CG10616 – Protein odr-4 homolog, Drosophila melanogaster [Q9VTX8]

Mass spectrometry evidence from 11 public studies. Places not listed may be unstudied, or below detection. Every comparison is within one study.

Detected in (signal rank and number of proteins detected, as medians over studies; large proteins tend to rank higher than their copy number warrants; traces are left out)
* testis; rank 800 of 5700 (1 study)
* S2R+ cells; rank 850 of 4200 (1 study)
* midgut; rank 940 of 2400 (1 study)
* male accessory gland; rank 860 of 1500 (1 study)
* whole body; rank 2300 of 4900 (2 studies, 2000 to 2500)
* head; rank 2800 of 5800 (2 studies, 2600 to 3000)

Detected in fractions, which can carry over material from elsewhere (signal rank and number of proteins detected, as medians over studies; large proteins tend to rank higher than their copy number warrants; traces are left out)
* S2 cells, lipid droplets; rank 370 of 4100 (1 study)
* L2-4 cells, membranes; rank 750 of 3900 (1 study)
* L2-4 cells, soluble nuclear extract; rank 1000 of 3800 (1 study)
* L2-4 cells, final pellet; rank 970 of 3300 (1 study)

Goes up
* dissected guts of adult female Drosophila melanogaster | P. entomophila infection (16 h) vs uninfected | 2.6-fold (n=5)

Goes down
* fat body of third instar Drosophila melanogaster larvae | POLγ exonuclease-deficient mtDNA mutator vs tamas wild-type control | 1.6-fold (n=4)